# LPE 18:3

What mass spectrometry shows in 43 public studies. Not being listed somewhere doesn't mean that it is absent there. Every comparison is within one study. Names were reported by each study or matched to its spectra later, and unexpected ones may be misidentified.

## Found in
• blood plasma (Homo sapiens) — 7 studies
• feces (Homo sapiens) — 4 studies
• liver (Mus musculus) — 4 studies
• blood serum (Mus musculus) — 3 studies
• head (Drosophila melanogaster) — 2 studies
• left ventricle (Homo sapiens) — 2 studies
• sciatic nerve (Mus musculus) — 2 studies
• blood plasma (Rattus norvegicus) — 2 studies
• eggs (Aedes albopictus) — 1 study
• leaf (Arabidopsis thaliana) — 1 study
• root (Arabidopsis thaliana) — 1 study
• mother bulb (Corydalis yanhusuo) — 1 study
• son bulb (Corydalis yanhusuo) — 1 study
• skeletal muscle (Danio rerio) — 1 study
• fruit (Eriobotrya japonica) — 1 study
• fruit (Fragaria x ananassa) — 1 study
• whole body (Haemonchus contortus) — 1 study
• umbilical cord blood plasma (Homo sapiens) — 1 study
• cord blood plasma (Homo sapiens) — 1 study
• brain organoids (Homo sapiens) — 1 study
• thyroid (Homo sapiens) — 1 study
• A549 cells (Homo sapiens) — 1 study
• A549 cells (Homo sapiens with Rickettsia parkeri) — 1 study
• MCF-7 cells (Homo sapiens) — 1 study
• leaf (Lactuca sativa) — 1 study
• liver (Macaca fascicularis) — 1 study
• blood serum (Macaca fascicularis) — 1 study
• hepatic portal vein serum (Macaca fascicularis) — 1 study
• small intestine (Mus musculus) — 1 study
• dorsal root ganglion (Mus musculus) — 1 study
• blood plasma (Mus musculus) — 1 study
• cerebral cortex (Mus musculus) — 1 study
• kidney (Mus musculus) — 1 study
• cecal contents (Mus musculus) — 1 study
• cecal contents (Mus musculus with Eggerthella lenta) — 1 study
• large intestine contents (Mus musculus) — 1 study
• large intestine contents (Mus musculus with Eggerthella lenta) — 1 study
• small intestine contents (Mus musculus) — 1 study
• small intestine contents (Mus musculus with Eggerthella lenta) — 1 study
• CD8+ T cells (Mus musculus) — 1 study
• spleen (Myotis lucifugus) — 1 study
• spleen (Myotis lucifugus with Pseudogymnoascus destructans) — 1 study
• white adipose tissue (Myotis lucifugus) — 1 study
• leaf (Ocimum basilicum) — 1 study
• infected red blood cells (Plasmodium falciparum with Homo sapiens) — 1 study
• blood serum (Rattus norvegicus) — 1 study
• hippocampus (Rattus norvegicus) — 1 study
• cortex (Rattus norvegicus) — 1 study
• hypothalamus (Rattus norvegicus) — 1 study
• gastrocnemius muscle (Rattus norvegicus) — 1 study
• heart (Rattus norvegicus) — 1 study
• kidney (Rattus norvegicus) — 1 study
• adrenal gland (Rattus norvegicus) — 1 study
• colon (Rattus norvegicus) — 1 study
• spleen (Rattus norvegicus) — 1 study
• ovary (Rattus norvegicus) — 1 study
• lung (Rattus norvegicus) — 1 study
• small intestine (Rattus norvegicus) — 1 study
• liver (Rattus norvegicus) — 1 study
• brown adipose tissue (Rattus norvegicus) — 1 study
• white adipose tissue (Rattus norvegicus) — 1 study
• vena cava (Rattus norvegicus) — 1 study
• fruit (Solanum lycopersicum) — 1 study
• optic tectum (Xenopus laevis) — 1 study
• feces (microbial community with Homo sapiens) — 1 study

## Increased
• vegan diet vs omnivore diet, day 5 — blood plasma of healthy adult volunteers — 1.8× (n=9)
• age 24 months vs birth — feces of infants and young children — 1.7× (n=40)

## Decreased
• septic shock with gram-negative bloodstream infection vs ICU controls — blood plasma of adult intensive care unit patients — 2.8× (n=21)
• fasted vs fed in TgL mice after tamoxifen — serum of adult mice — 5.3× (n=4)
• low-fiber purified diet vs chow, both with anti-PD-1 — serum of female C57BL/6J mice bearing subcutaneous tumors — 3.9× (n=8)
• chronic 10% CCl4 vs olive oil control — liver of adult male mice — 3.1× (n=6)
• acute 5% CCl4 vs olive oil control — liver of adult male mice — 1.7× (n=6)
• maturity period vs expansion period — son bulbs of field-grown Corydalis yanhusuo — 1.6× (n=3)